APUM1 Pumilio homolog 1, Arabidopsis thaliana

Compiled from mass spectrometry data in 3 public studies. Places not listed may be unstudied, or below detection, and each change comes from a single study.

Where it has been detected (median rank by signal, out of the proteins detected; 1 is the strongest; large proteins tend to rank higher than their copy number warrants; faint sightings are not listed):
- seed  rank 2300 of 7800 (1 study)
- seedling  rank 4300 of 6100 (1 study)

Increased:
- ciaf1-1 mutant vs wild type Col-0 — leaves of mature rosette of Arabidopsis thaliana — 1.4-fold (n=2)